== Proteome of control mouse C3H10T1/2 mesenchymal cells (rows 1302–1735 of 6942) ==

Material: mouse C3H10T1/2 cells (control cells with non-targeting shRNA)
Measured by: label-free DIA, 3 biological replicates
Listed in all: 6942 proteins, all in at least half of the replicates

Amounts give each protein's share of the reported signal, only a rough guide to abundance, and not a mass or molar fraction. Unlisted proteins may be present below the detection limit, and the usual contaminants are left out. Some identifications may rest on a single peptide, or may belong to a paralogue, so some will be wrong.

Gene	Share (ppm)
Sec63	95
Ublcp1	95
Tapbp	95
Lsg1	95
Snrnp70	94
Apip	94
Csnk2b	94
Nudcd2	94
Gbp2	94
Nfkb2	93
Csrp2	93
Hexb	93
Rps7	93
Pspc1	93
Glipr2	93
Dnajc9	93
Arfip2	93
Rock2	93
Smc1a	93
Sacm1l	93
Farp1	92
Ogt	92
Ascc2	92
Nap1l4	92
Rbmxl1	92
Wdr70	92
Acadvl	92
Atp6v0a1	92
Crtap	92
Ndufb3	92
Dld	92
Lsm8	92
Dync1li1	92
Snw1	92
Rab30	91
Baz1b	91
Metap1	91
Nckap1	91
Gls	91
Dctn1	91
Tyms	91
Ppp1r12a	91
Rbm25	91
Mrto4	90
Kpna1	90
Nat10	90
Edc4	90
Alg5	90
Pin1	90
Carhsp1	90
Lpcat3	90
Get4	90
Mlkl	90
Grk3/Grk2	89
Plbd2	89
Huwe1	89
Rps5	89
Rtn3	89
Gstm5	89
Ppat	89
Dnajb1	89
Washc3	89
Arfip1	89
Tmem33	89
Ap3d1	89
Ddx27	89
Ptpa	89
Emg1	89
Igf2bp2	88
Cox5b	88
Ndufa10	88
Alcam	88
Psmg2	88
Ndufb8	88
Gmppb	88
Mapk8	88
Asl	88
Snx6	88
Nsa2	88
Elp3	87
Lnpk	87
Epha2	87
Utp15	87
Clip1	87
Dctn3	87
Clasp1	87
Nup37	87
Sart1	87
Pofut1	87
Cbr1	86
Smc3	86
Rbpj	86
Cpt1a	86
Rrp9	86
Arf5	86
Hspbp1	86
Acsl4	86
Znf622	86
Nampt	86
Ago2	86
Ddx24	86
Dnajc2	86
Prpf31	85
Fam98b	85
Snrpf	85
M6pr	85
Cpne2	85
Bpnt1	85
Mtrex	85
Pdcd11	85
Igf2r	85
Septin2	85
Cr1l	85
Eef1e1	84
Trir	84
Pip4p2	84
Atp1b3	84
Tmed4	84
Ncbp2	84
Cul1	84
RTRAF	83
Fermt2	83
Rrp1	83
Nek7	83
Ppie	83
Ubap2	83
Atad3a	83
Hk2/Hkdc1	83
Bag2	83
Emc8	83
Adat3	83
Elp2	83
Wbp11	83
Ehd2	83
Gba1	83
Hgs	83
Stxbp1	83
Tsg101	83
Anp32e	82
Smu1	82
Nptn	82
Pgm2	82
Dcps	82
Rabggta	82
Actbl2	82
Cda	82
Ptpn23	82
Nagk	82
Ubr5	82
Thoc1	82
Sf3a1	81
Osbpl9	81
Hnrnpa0	81
Bag6	81
Wdr3	81
Xrn2	81
Emc2	81
Ppm1b/Ppm1a	81
Acads	81
Grb10	81
Trim47	81
Agps	81
Ube2e1/Ube2e3/Ube2e2	81
Nmt2	81
Las1l	81
Lgmn	81
Man2a1	81
Mcu	81
Tmx3	80
Creld2	80
Thoc2	80
Aldh1l2/Aldh1l1	80
Aldh3a2	80
Praf2	80
Rfc4	80
Txnl4a	80
Msrb3	80
Prkar2a	80
Ddah1	80
Diaph1	80
Wdr5	80
Vps36	80
Thoc3	80
Pmpca	80
Mfge8	80
Arglu1	80
Mafg	80
Akr1c13	80
Prkaa1	80
Pmm2	79
Usp15	79
Ccar2	79
Ppp6c	79
Dnaja3	79
Gfpt1	79
Hnrnpll	79
Xpo7	79
Atox1	79
Uba6	79
Nup50	79
Plgrkt	79
Tcerg1	79
Nrm	78
Sh3gl1/Sh3gl2	78
Ltn1	78
Tk1	78
Inf2	78
Bag3	78
Poglut1	78
Lamb1	78
Dnajb11	78
Ebp	78
Emc4	78
Bcl9l	78
Fn1	78
Ppfibp2/Ppfibp1	77
Plcb3	77
Vwa5a	77
Pes1	77
Aarsd1	77
Ubl5	77
Rrm2	77
Atp5f1d	77
Eci2	77
Nudcd3	77
Tspo	77
Arhgef2	77
Cisd2	77
Fads1	77
Plpp1	76
Lrpap1	76
Srprb	76
Appl1	76
Zbp1	76
Wnk1	76
Arfgap2	76
Tmem167a	76
Dctn4	76
Itga6	76
Enoph1	76
Nisch	76
Nop10	76
Mapk3	76
Fip1l1	76
Atxn2l	76
Mrpl37	76
Pxk	76
Yap1	75
Numa1	75
Ranbp2	75
Usp7	75
Dlgap5	75
Ctnnbl1	75
Uhrf1	75
Sh3pxd2b	75
Prpf38a	75
Crk	75
Pus7	75
Eef1akmt2	75
Cfdp1	75
Luc7l3	74
Urod	74
Kdm1a	74
Ppp2r5c	74
Mndal/Ifi211/Ifi205a	74
Prkag1	74
Apool	74
Tpx2	74
Brox	74
Pigt	74
Nras/Kras	74
Pwp2	74
Tmem106b	74
Naa35	74
Twf1	74
Tbcc	74
Dlat	73
Ap3m1	73
Dync1li2	73
Fxr2	73
Cul2	73
Parp1	73
Cul4b	73
Gnl2	73
Pml	73
Bysl	73
Poldip2	73
Prpf40a	73
Fkbp7	73
Nup88	73
Timm50	73
Ampd2	73
Prrc2a	72
Gpx8	72
Ppp1r18	72
Kank2	72
Pigk	72
Serpinb2	72
Glg1	72
Acot13	72
Nemf	72
Supt4h1a/Supt4h1b	72
Tbc1d15	72
Pdk3	72
Pum3	72
Fstl1	72
Cat	72
Nup85	72
Uba5	72
Acsl5	72
Psmg1	71
Ebna1bp2	71
Rbm28	71
Cggbp1	71
Tatdn1	71
Pnpt1	71
Emc1	71
Acad9	71
Nfkb1	71
Plxnb2	71
Tmtc3	71
Larp4	71
Cav1	71
Sf3b6	71
Utp20	71
Qki	71
Gtf2i	71
Prpf3	71
Parp9	71
Imp3	71
Snrpd1	71
Mrps23	70
Paip1	70
Gclc	70
Rbm10/Rbm5	70
Casp8	70
Ncapd2	70
Srp14	70
Dnaja2	70
Polr2b	70
Eif6	70
Mrps2	70
Purb	70
Gnl1	70
Plpbp	70
Htra2/Htra4	70
Plaa	70
Exosc9	70
Heatr5a	69
Afdn	69
Hnrnpul1	69
Fmnl3	69
Raver1	69
Ndufs7	69
Frg1	69
Nudt3	69
Eny2	69
Ik	69
Pcyox1l	69
Mpi	69
Cdk11b	69
Sfxn3	69
Dap	69
Desi1	68
Suclg2	68
Mmp14	68
Ccar1	68
Pola1	68
Ifi203	68
Nmral1	68
Gnao1	68
Nob1	68
Thrap3	68
Thyn1	68
Polr1g	68
Magt1	68
Smad1/Smad5	68
Rbms2	68
Stat6	68
Plrg1	68
Ppig	68
Hells	68
Pura	68
Trio	68
Mpp2/Pals2	68
Zc2hc1a	68
Npr3	68
Dap3	68
Exosc8	68
Slc3a2	68
Polr1d	68
Nedd8	68
Nt5c3b	68
Mien1	67
Trappc6b	67
Apeh	67
Gmpr2	67
Ddx56	67
Supt5h	67
Dhrs4	67
Fam98a	67
Dcakd	67
Trim33	67
Gbp1	67
Utp14a	67
Arsb	67
Fbxl8	67
Sh3bp1	67
Mrpl18	67
Eif2b5	67
Washc4	67
Arhgap17	67
Sun2	67
Rfc3	67
Snrpb	66
Sntb2	66
Parp3	66
Iars2	66
H1-0	66
Erp44	66
Cotl1	66
Ddx47	66
Cpsf3	66
Acot1/Acot2	66
Sec62	66
Jmjd6	66
Psme3ip1	66
Otulin	66
Cstf1	66
Gfm1	65
Rnf2	65
Rbmx2	65
Gpx1	65
Scamp4	65